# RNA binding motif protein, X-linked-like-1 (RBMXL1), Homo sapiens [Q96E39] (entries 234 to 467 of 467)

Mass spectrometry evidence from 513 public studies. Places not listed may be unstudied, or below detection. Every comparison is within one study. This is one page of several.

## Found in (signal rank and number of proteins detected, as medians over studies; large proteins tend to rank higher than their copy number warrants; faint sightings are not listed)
  Ewing sarcoma cells: #3800 of 7300 (1 study)
  Huh7 cells: #3800 of 7200 (7 studies, 98 to 6800)
  HL-60 cells: #3400 of 5600 (2 studies, 2900 to 3900)
  SK-N-BE(2) cells: #3300 of 5600 (1 study)
  brain microvascular endothelial cells: #3000 of 4400 (2 studies, 2700 to 3300)
  DLD-1 cells: #4300 of 9300 (2 studies, 3000 to 5600)
  luminal progenitor cells: #3400 of 5800 (1 study)
  MCF7 cells: #3800 of 7300 (10 studies, middle half 1200 to 4400)
  cancer cell lines: #3900 of 7300 (1 study)
  brain organoids (Homo sapiens with Oropouche virus): #3300 of 5200 (1 study)
  HT-29 cells: #3900 of 7500 (5 studies, 2000 to 4600)
  leukemic stem/progenitor cells: #4000 of 7800 (1 study)
  Huh7 xenograft tumor (Homo sapiens with Mus musculus): #3000 of 4400 (1 study)
  NCI-H1568 cells: #3900 of 7200 (1 study)
  MM.1S cells: #4000 of 7600 (2 studies, 3500 to 4600)
  H9 embryonic stem cells: #3100 of 4600 (1 study)
  BE(2)-C cells: #4000 of 7400 (1 study)
  hESC-derived organoids: #3900 of 7200 (1 study)
  HFFF-TERT fibroblasts (Homo sapiens with human cytomegalovirus): #3500 of 5800 (1 study)
  bone marrow mesenchymal stem cells: #3900 of 7100 (1 study)
  iPSC-derived macrophages: #4500 of 9100 (1 study)
  T47D cells: #3800 of 6200 (2 studies, 3700 to 3900)
  peripheral blood leukemia cells: #3600 of 5700 (2 studies, 3500 to 3800)
  UM-UC-3 cells: #3500 of 5200 (1 study)
  iPSC-derived neural cells: #4400 of 8300 (1 study)
  HEK293 Flp-In cells: #4500 of 8400 (1 study)
  SK-N-BE(2) cells (Homo sapiens with Human alphaherpesvirus 3): #3700 of 5600 (1 study)
  mesenchymal stem cells: #3900 of 6300 (1 study)
  CD8+ CAR-T cells: #4000 of 6400 (1 study)
  prefrontal cortex: #4600 of 8500 (1 study)
  SUM159PT cells: #3700 of 5500 (1 study)
  right atrium: #3700 of 5300 (1 study)
  Huh7 cells (Homo sapiens with MERS coronavirus): #4200 of 6900 (1 study)
  LNCaP cells: #4100 of 6400 (2 studies, 3700 to 4400)
  SW620 cells: #4500 of 7900 (1 study)
  retinal pigment epithelium: #4300 of 7100 (1 study)
  LS180 cells: #5400 of 11000 (1 study)
  JJN-3 cells: #4800 of 8400 (1 study)
  cervical squamous cell carcinoma cells: #4100 of 6300 (1 study)
  HEL cells: #3800 of 5500 (1 study)
  THP-1 cells: #4100 of 6200 (3 studies, 3500 to 4200)
  MV4-11 cells: #4700 of 8100 (2 studies, 4200 to 5100)
  Jurkat cells: #4700 of 7900 (4 studies, 2600 to 5500)
  293T cells (Homo sapiens with Severe acute respiratory syndrome coronavirus 2): #4600 of 7600 (1 study)
  Ramos cells: #4300 of 6600 (1 study)
  SW480 cells: #4700 of 7900 (5 studies, 2100 to 5700)
  HUVEC-CS cells: #4100 of 5900 (1 study)
  HUVEC: #5000 of 8900 (2 studies, 4900 to 5100)
  A549 cells: #4900 of 8600 (4 studies, 3700 to 5700)
  293T cells: #4600 of 7600 (1 study)
  VCaP cells: #4500 of 7100 (1 study)
  COR-L24 cells: #4900 of 8500 (1 study)
  MDA-MB-468 cells: #4400 of 6700 (3 studies, 3000 to 5900)
  NCI-H2030 cells: #4200 of 6200 (1 study)
  SU.86.86 cells: #4800 of 7900 (1 study)
  iPSC-derived astrocytes (Homo sapiens with JC polyomavirus): #4700 of 7600 (1 study)
  OCI-Ly1 cells: #4800 of 7900 (1 study)
  HPAC cells: #4200 of 6100 (1 study)
  iPSC-derived microglia: #4400 of 6700 (2 studies, 4400 to 4500)
  GP2d cells: #4300 of 6200 (1 study)
  SNU-423 cells: #4400 of 6600 (1 study)
  HMC3 cells: #4900 of 8100 (2 studies, 4500 to 5300)
  HCT116 cells: #4700 of 7200 (6 studies, 3100 to 6400)
  D283 Med cells: #5400 of 9600 (1 study)
  jejunal mucosa: #4400 of 6400 (1 study)
  1BR3-hTERT cells: #4800 of 7400 (1 study)
  cholangiocytes: #4900 of 7500 (1 study)
  GAMG cells: #4800 of 7400 (1 study)
  Huh7 cells (Homo sapiens with Severe acute respiratory syndrome coronavirus 2): #4900 of 7600 (1 study)
  WM239A cells: #4800 of 7200 (1 study)
  cardiac endothelial cells: #5300 of 8400 (1 study)
  iPSC-derived neuronal cells: #5100 of 7600 (1 study)
  TT cells: #5300 of 8100 (1 study)
  embryoid bodies: #5700 of 9500 (1 study)
  MCF7 and T47D cells: #5100 of 7400 (1 study)
  LM2 cells: #5100 of 7400 (1 study)
  NALM-6 cells: #5400 of 8100 (1 study)
  A549 cells (Homo sapiens with Influenza A virus): #5600 of 8800 (2 studies, 5200 to 6100)
  blood outgrowth endothelial cells: #5500 of 8300 (1 study)
  lymphoma cell lines: #5900 of 9100 (1 study)
  liver endothelial cells: #5700 of 8400 (1 study)
  kidney endothelial cells: #5800 of 8500 (1 study)
  SW1463 cells: #5800 of 8600 (1 study)
  aortic endothelial cells: #5900 of 8600 (1 study)
  lung endothelial cells: #5900 of 8500 (1 study)
  foreskin fibroblasts: #6200 of 9000 (1 study)
  SNU-C5 cells (Homo sapiens with Escherichia coli): #6400 of 9100 (1 study)
  1321N1 cells: #7100 of 11000 (1 study)

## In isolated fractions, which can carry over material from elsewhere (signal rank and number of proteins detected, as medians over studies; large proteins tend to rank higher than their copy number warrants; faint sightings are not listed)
  MDA-MB-231 cells, mitochondria: #120 of 2100 (1 study)
  MCF-12F cells, mitochondria: #130 of 2100 (1 study)
  NCCIT cells, membranes: #250 of 3400 (1 study)
  HEK293 cells, chromatin: #290 of 4500 (1 study)
  T47D cells, mitochondria: #230 of 2100 (1 study)
  U2OS cells, chromatin: #320 of 3600 (2 studies, 260 to 370)
  HEK293T cells, microsomes: #880 of 6400 (1 study)
  IMR-90 cells, insoluble fraction: #1300 of 7300 (1 study)
  foreskin fibroblasts, nucleus: #1100 of 4500 (1 study)
  HEK293F cells, nucleus: #1200 of 5100 (1 study)
  engineered vascular tissue, ECM-enriched extract (guanidine): #1900 of 7800 (1 study)

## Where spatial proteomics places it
  nucleus: NCI-H1568 cells, NCI-H1975 cells, NCI-H2009 cells, U2OS cells, liver, HEK293 cells, SGBS adipocytes, iNeurons
  nucleus, including nucleolus: HCC827 cells, NCI-H322 cells, U251 cells

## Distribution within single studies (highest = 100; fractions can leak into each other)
  autonomic ganglia cancer cell lines 100, bone cancer cell lines 81, endometrium cancer cell lines 61, urinary tract cancer cells 60, down to pleura cancer cell lines 32
  RKO cells 100, induced pluripotent stem cells 92, HT-29 cells 56
  embryoid bodies 100, embryonic stem cells 99, foreskin fibroblasts 54
  embryoid bodies 100, embryonic stem cells 77, foreskin fibroblasts 29
  SK-MEL-3 cells 100, A375 cells 82, G-361 cells 77, RPMI-7951 cells 54, down to SH-4 cells 26
  KYSE-270 cells 100, COR-L24 cells 44, SU.86.86 cells 44, TT cells 28
  SK-N-AS cells 100, CAL-33 cells 45, Jurkat cells 43, HEK293T cells 40
  PLC/PRF/5 cells 100, HuH-1 cells 92, SNU-387 cells 73, HLE cells 68, down to Huh7 cells 23
  A431 cells 100, SK-MEL-147 cells 77, SK-MEL-2 cells 73, LPS141 cells 37, down to MCF7 cells 14
  SW1990 cells 100, HPAC cells 50, AsPC-1 cells 13, MIA PaCa-2 cells 10, down to Panc 10.05 cells 7
  PLC/PRF/5 cells 100, HuH-1 cells 92, SNU-387 cells 72, HLE cells 68, down to Huh7 cells 23
  astrocytes 100, GIN8 cells 93, GIN31 cells 43, GIN28 cells 39
  fractions of neural stem cells: nucleus 100, cytosol 17, whole 14
  fractions of HEK293T cells: microsomes 100, REEP5-positive ER membrane vesicles 23, whole 14
  fractions of HEK293T cells: microsomes 100, whole 14, SEC61b-positive ER membrane vesicles 9

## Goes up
  vemurafenib (24 h) vs untreated [human A375 melanoma cells]: 1.5× (n=3)
  dexamethasone (1 µM, 48 h) vs untreated [human A549 lung adenocarcinoma cells]: 4.6× (n=4)
  c9+FTLD-TDP vs healthy control [brain tissue from human donors]: 2.2× (n=10)
  tazemetostat vs DMSO, wild-type HIV-1 infection [human CD4+ T cells infected in vitro with wild-type HIV-1]: 1.6× (n=6)
  development group (neonates and infants) vs children and adults [brain microvessels isolated from post-mortem human cortex]: 4.3× (n=10)
  90 days of differentiation vs undifferentiated stem cells [human neocortex-derived neuroepithelial stem cell cultures]: 1.8× (n=3)
  doxycycline-induced EWSR1-ERG knockdown vs untreated [human EW-3 Ewing sarcoma cells with doxycycline-inducible EWSR1-ERG shRNA]: 1.5× (n=3)
  5 µM FRB44 vs untreated [patient-derived GNS166 glioma stem cells cultured as adherent neural stem cell cultures]: 2.6× (n=4)
  5 µM FRB56 vs untreated [patient-derived GNS166 glioma stem cells cultured as adherent neural stem cell cultures]: 2× (n=4)
  TGFB1 (10 ng/mL, 48 h) vs untreated [human HCCLM3 hepatocellular carcinoma cells]: 2.4× (n=3)
  doxycycline-induced AFG3L2 E408Q vs uninduced (DMSO) [human HEK cells with inducible His-tagged AFG3L2]: 3× (n=5)
  venetoclax-azacitidine resistant subline vs parental [human HL-60 acute myeloid leukemia cells]: 1.7× (n=4)
  50 µM mitragynine (24 h) vs DMSO vehicle [human HT-29 colorectal adenocarcinoma cells]: 1.7× (n=5)
  day 1 vs day 0 of doxycycline-induced NGN3 differentiation [human NGN3-inducible iPSC-derived neurons (NGN3m line) differentiated in culture]: quantified only in Day 1 (n=3)
  day 4 of differentiation vs day 0 iPSCs [human Ff-I01 iPSCs differentiated into hepatocyte-like cells in 2D culture]: 2.3× (n=2)
  day 7 of differentiation vs day 0 iPSCs [human Ff-I01 iPSCs differentiated into hepatocyte-like cells in 2D culture]: 3.2× (n=3)
  day 9 of differentiation vs day 0 iPSCs [human Ff-I01 iPSCs differentiated into hepatocyte-like cells in 2D culture]: 2.3× (n=3)
  day 11 of differentiation vs day 0 iPSCs [human Ff-I01 iPSCs differentiated into hepatocyte-like cells in 2D culture]: 1.9× (n=3); this study has 2 more such comparisons
  imatinib-resistant ImR vs parental K562, both drug-free [human K562 chronic myeloid leukemia cells and their imatinib-resistant derivative ImR]: 1.6× (n=4)
  differentiation day 1 (24 h) vs proliferating myoblasts (day -1) [immortalized human KM155C25 skeletal muscle satellite cells]: 1.5× (n=3)
  differentiation day 2 (48 h) vs proliferating myoblasts (day -1) [immortalized human KM155C25 skeletal muscle satellite cells]: 1.6× (n=3)
  differentiation day 3 (72 h) vs proliferating myoblasts (day -1) [immortalized human KM155C25 skeletal muscle satellite cells]: 1.5× (n=3)
  differentiation day 4 (96 h) vs proliferating myoblasts (day -1) [immortalized human KM155C25 skeletal muscle satellite cells]: 1.4× (n=3)
  tamoxifen-resistant (TAMR) cells with 4-hydroxytamoxifen vs parental cells in normal medium [human MCF7 breast cancer cells]: 1.5× (n=3)
  formalin-fixed paraffin-embedded vs fresh frozen preservation [WHO grade I meningioma tumour tissue from patients]: 1.9× (n=8)
  IFN-γ (24 h) vs no IFN-γ, both with PTP4A1 siRNA [human NCI-H1944 lung adenocarcinoma cells]: 1.3× (n=3)
  IFN-γ (48 h) vs no IFN-γ, both with PTP4A1 siRNA [human NCI-H1944 lung adenocarcinoma cells]: 1.5× (n=3)
  radioresistant OE33R vs parental radiosensitive OE33P [human OE33 oesophageal adenocarcinoma cells]: 1.7× (n=4)
  500 nM brequinar (7 days) vs DMSO [human PaTu-8902 pancreatic cancer cells]: 1.7× (n=3)
  5 uM brequinar (7 days) vs DMSO [human PaTu-8902 pancreatic cancer cells]: 2.3× (n=3)
  ZNF217 knockout vs wild type [human RC-K8 lymphoma cell clones]: 1.7× (n=4)
  rosiglitazone vs DMSO (8 days) [in vitro differentiated human SGBS adipocytes]: 1.5× (n=3)
  10 µM TBBPA vs DMSO (8 days) [in vitro differentiated human SGBS adipocytes]: 1.8× (n=4)
  early-onset Alzheimer's disease vs age-matched cognitively unimpaired younger controls [post-mortem middle temporal lobe grey matter from human donors]: 2.1× (n=11)
  DON vs untreated [human U1 promonocytic cells latently infected with HIV-1]: 1.4× (n=3)
  DON vs untreated [human U937 promonocytic cells]: 1.3× (n=3)
  TA shRNA knockdown vs no knockdown, both with doxycycline for 9 days [human WaGa Merkel cell carcinoma cells]: 4.3× (n=3)

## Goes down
  22Rv1 prostate cancer cells vs benign RWPE-1 cells, both in MEM [human 22Rv1 prostate cancer cells vs human RWPE-1 benign prostate epithelial cells]: 2.5× (n=3)
  TGS1 knockdown vs control shRNA [human acute myeloid leukaemia cells]: 1.5× (n=3)
  osteogenic induction for 14 days vs growth medium (day 0), mock control cells [human ASC/TERT1 adipose-derived mesenchymal stem cells carrying an empty vector]: 1.6× (n=3)
  EBV infection (2 days) vs uninfected [primary B cells isolated from human peripheral blood and cultured]: 1.4× (n=3)
  EBV infection (4 days) vs uninfected [primary B cells isolated from human peripheral blood and cultured]: 1.9× (n=3)
  EBV infection (7 days) vs uninfected [primary B cells isolated from human peripheral blood and cultured]: 2.1× (n=3)
  EBV infection (14 days) vs uninfected [primary B cells isolated from human peripheral blood and cultured]: 2.2× (n=3)
  EBV infection (28 days) vs uninfected [primary B cells isolated from human peripheral blood and cultured]: 2.5× (n=3)
  96 h after BCR stimulation vs before stimulation [primary chronic lymphocytic leukemia B cells from peripheral blood of patients, cultured ex vivo]: 2× (n=6)
  YRDC knockdown vs control knockdown, both in high threonine medium [human GSC456 glioblastoma stem cells]: 1.5× (n=4)
  MG132 vs DMSO in cysteine-free medium [human HEK293T cells]: 1.6× (n=4)
  14 days on 3D PDMS scaffolds vs day 0 [CD34-positive hematopoietic stem cells from mobilized peripheral blood of healthy donors, expanded in vitro]: 1.5× (n=4)
  day 1 vs day 0 of neuronal differentiation [H9 human embryonic stem cells differentiating into induced neurons by NGN2 induction]: 1.7× (n=2)
  day 2 vs day 0 of neuronal differentiation [H9 human embryonic stem cells differentiating into induced neurons by NGN2 induction]: 1.8× (n=2)
  day 4 vs day 0 of neuronal differentiation [H9 human embryonic stem cells differentiating into induced neurons by NGN2 induction]: 2.3× (n=2)
  day 6 vs day 0 of neuronal differentiation [H9 human embryonic stem cells differentiating into induced neurons by NGN2 induction]: 2.6× (n=2); this study has 3 more such comparisons
  iPSC 201B7 vs parental dermal fibroblasts [human induced pluripotent stem cells 201B7 vs human dermal fibroblasts HDF1388 in culture]: 1.7× (n=3)
  TGF-β1 (10 days) vs untreated [human MCF10A cells]: 1.4× (n=2)
  TR-57 (150 nM, 48 h) vs DMSO vehicle [human MDA-MB-231 triple-negative breast cancer cells]: 1.6× (n=11)
  IGF1 supplementation vs none, day 5 of differentiation [primary human myotubes differentiated in culture from skeletal muscle myoblasts in serum-free medium]: 1.5× (n=4)
  pancreatic ductal adenocarcinoma vs normal [formalin-fixed paraffin-embedded pancreas tissue from people]: 1.6× (n=9)
  PC3 prostate cancer cells vs benign RWPE-1 cells, both in MEM [human PC3 prostate cancer cells vs human RWPE-1 benign prostate epithelial cells]: 3× (n=3)
  signet ring carcinoma cells vs non-cancerous epithelial cells [laser-microdissected cells from formalin-fixed prostate tissue of a patient with signet ring cell carcinoma]: 1.7× (n=3)
  enlarged cells vs contact-inhibited cells, both in palbociclib for 6 days [human RPE1 cells arrested in G1 with palbociclib]: 1.3× (n=3)
  differentiated vs undifferentiated, wild type [human SH-SY5Y neuroblastoma cells]: 2.1× (n=3)
  2 days after wounding vs 1 day after wounding [full-thickness skin biopsies from leg wounds of healthy older adults]: 2× (n=14)
  7 days after wounding vs 1 day after wounding [full-thickness skin biopsies from leg wounds of healthy older adults]: 2.1× (n=14)
  temozolomide for 6 days vs untreated [human U251 glioblastoma cells under continuous temozolomide treatment]: 2.3× (n=5)
  temozolomide for 10 days vs untreated [human U251 glioblastoma cells under continuous temozolomide treatment]: 2× (n=5)

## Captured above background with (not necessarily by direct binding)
  wild-type (0 h) CK1α pull-down vs CK1α knockout [anti-CK1α immunoprecipitates from human cultured cells]: 12× (n=4)
  wild-type (2 h) CK1α pull-down vs CK1α knockout [anti-CK1α immunoprecipitates from human cultured cells]: 15× (n=4)
  CBX2 pull-down vs parental control [nuclear extract pull-downs from human diffuse midline glioma cells]: 4.1× (n=3)
  guanidine-extracted ECM-enriched fraction vs tissue lysis buffer soluble fraction [engineered vascular tissues (fibrin-based 3D hydrogels) from primary human aortic smooth muscle cells, deglycosylated]: 6.7× (n=7)
  RNA4.9 sense probe vs antisense probe [lncRNA RAP-MS pull-downs from human foreskin fibroblasts lytically infected with HCMV Toledo]: quantified only in RNA4.9 sense (n=2)
  anti-pS65-Ub IP vs IgG isotype control IP [anti-ubiquitin-pS65 and control IgG immunoprecipitates from frontal cortex of Alzheimer's disease patients]: quantified only in pS65-Ub IP (n=5)
  anti-ASPSCR1 IP vs control IgG IP [nuclear extracts of human FU-UR-1 renal cell carcinoma cells]: 3.4× (n=2)
  SRBD1-HA pull-down vs parental cells without HA tag [anti-HA pull-downs from formaldehyde-crosslinked human HAP1 cells]: 2.9× (n=4)
  EYA4-APEX vs cytosolic APEX [APEX proximity-labelling streptavidin pull-downs from human HEK293 cells expressing mu-opioid receptor]: 5.7× (n=3)
  RNPS1 RRM-TurboID vs NLS-TurboID control [streptavidin pull-downs of biotinylated proteins from human HEK293 Flp-In T-REx cells expressing FLAG-TurboID constructs]: quantified only in RNPS1 RRM (n=4)
  organic solvent extraction followed by Ti4+-IMAC capture vs total cell lysate [human 293T cells]: 15× (n=3)
  VPS72 antibody IP vs GFP antibody IP [native mononucleosome chromatin immunoprecipitates from human HEK293T cells]: 6× (n=2)
  HBc-HA pull-down vs empty vector control pull-down [anti-HA pull-downs from human HepG2-NTCP cells transfected with empty vector or HA-tagged hepatitis B virus core protein]: quantified only in HBc-HA (n=3)
  anti-HTT antibody pull-down vs anti-GFP antibody pull-down [anti-immunoprecipitates from human iPSC-derived striatal neurons]: 2.7× (n=12)
  CXXC1 pull-down vs IgG control [anti-IgG, anti-CXXC1 and anti-SETD1 immunoprecipitations from human multiple myeloma cells]: quantified only in CXXC1 IP (n=4)
  HA-RPB3 pull-down vs untagged control pull-down [anti-HA pull-downs of the chromatin fraction from human U2OS SPT6-AID cells]: 3.8× (n=3)

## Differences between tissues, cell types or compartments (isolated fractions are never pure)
  nucleus vs cytosol, resting cells [Homo sapiens CD4+ T cells]: 11× higher (n=3)
  isolated cerebral vessels vs bulk cortical tissue [cortical brain tissue of healthy adult humans]: 3.8× higher (n=4)
  nucleus vs cytoplasm in mock-infected cells [Homo sapiens cultured cells]: 40× higher (n=4)
  foreskin fibroblasts vs H9 embryonic stem cells [Homo sapiens]: 1.8× lower (n=3)
  foreskin fibroblasts vs HS980 embryonic stem cells [Homo sapiens]: 2.5× lower (n=3)
  nuclear vs cytoplasmic fraction, mock-infected [Homo sapiens foreskin fibroblasts]: quantified only in Nucleus mock (n=3)
  nuclear fraction vs cytoplasmic fraction [Homo sapiens HEK293F cells]: quantified only in nucleus input (n=4)
  microsomes vs cell lysate [human HEK293T cells expressing cleavable epitope-tagged REEP5]: 6.7× higher (n=3)
  microsomes vs cell lysate [human HEK293T cells expressing cleavable epitope-tagged SEC61b]: 6.8× higher (n=3)
  HLE cells vs PH5CH hepatocytes [Homo sapiens]: 2.1× higher (n=3)
  HT-29 cells vs iPSCs [Homo sapiens]: 1.6× lower (n=3)
  neurites vs somata, wild-type ZNF804A [Homo sapiens iPSC-derived cortical neurons]: 4.6× lower (n=5)
  nucleus vs whole cell input [human neural stem cells]: 6.2× higher (n=4)
  nucleus vs cytosol [human neural stem cells]: 5.8× higher (n=4)
  hSYN1::dTomato+ neurons vs SOX2::EGFP+ progenitors at day 90 [Homo sapiens]: 1.4× higher (n=3)
  hSYN1::dTomato+ neurons vs SOX2::EGFP+ progenitors at day 120 [Homo sapiens]: 1.5× higher (n=3)
  ductal organoids vs exocrine tissue [Homo sapiens]: 2.9× lower (n=2)
  skull vs vertebra [Homo sapiens]: 1.5× lower (n=15)

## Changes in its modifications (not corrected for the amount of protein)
  S174 phosphorylation (Q96E39): 10% serum (10 min) vs untreated [human cardiac myocytes (HCM) in culture]: 3.4× higher (n=4)
  S174 phosphorylation (Q96E39): 10% serum (10 min) vs untreated [human ML-1 cells]: 1.7× higher (n=4)
  S175 phosphorylation (Q96E39): 10% serum (10 min) vs untreated [human cardiac myocytes (HCM) in culture]: 3× higher (n=4)
  S175 phosphorylation (Q96E39): Salmonella infection (30 min) vs uninfected [human HCT116 cells]: 1.7× higher (n=3)
  S175 phosphorylation (Q96E39): vvDD-IL2 vaccinia virus infection vs mock [human PANC-1 pancreatic carcinoma cells]: 1.6× higher (n=4)
  S184 phosphorylation (Q96E39): vvDD-IL2 vaccinia virus infection vs mock [human PANC-1 pancreatic carcinoma cells]: 2.3× higher (n=4)
  S316 phosphorylation (Q96E39): vvDD-IL2 vaccinia virus infection vs mock [human PANC-1 pancreatic carcinoma cells]: 2.3× higher (n=4)
  S323 phosphorylation (Q96E39): vvDD-IL2 vaccinia virus infection vs mock [human PANC-1 pancreatic carcinoma cells]: 3.1× higher (n=4)
  S326 phosphorylation (Q96E39): vvDD-IL2 vaccinia virus infection vs mock [human PANC-1 pancreatic carcinoma cells]: 1.9× higher (n=4)
  S326 phosphorylation (Q96E39): kinase-dead DYRK1A(K188R)-SFB vs wild-type DYRK1A-SFB overexpression [human RPE-1 retinal pigment epithelial cells]: 1.3× lower (n=4)
  S351 phosphorylation (Q96E39): vvDD-IL2 vaccinia virus infection vs mock [human PANC-1 pancreatic carcinoma cells]: 1.5× higher (n=4)
  S351 phosphorylation (Q96E39): DYRK1A(WT)-SFB overexpression vs parental [human RPE-1 retinal pigment epithelial cells]: 1.7× higher (n=4)
  S351 phosphorylation (Q96E39): kinase-dead DYRK1A(K188R)-SFB vs wild-type DYRK1A-SFB overexpression [human RPE-1 retinal pigment epithelial cells]: 1.9× lower (n=4)
  S88 phosphorylation (Q96E39): CT45 siRNA vs control siRNA, carboplatin [human 59M ovarian cancer cells]: 2.5× lower (n=4)
  S88 phosphorylation (Q96E39): SARS-CoV-2 infection (24 h) vs mock [human A549-ACE2 cells]: 2.4× lower (n=3)
  S88 phosphorylation (Q96E39): copanlisib (24 h) vs vehicle control (24 h) [human pancreatic ductal adenocarcinoma cells]: 1.8× higher (n=3)
  S88 phosphorylation (Q96E39): 1 day vs 0 min of differentiation [human pluripotent stem cells differentiating into cerebral organoids]: 1.4× higher (n=4)
  S88 phosphorylation (Q96E39): 8 days vs 0 min of differentiation [human pluripotent stem cells differentiating into cerebral organoids]: 1.3× higher (n=4)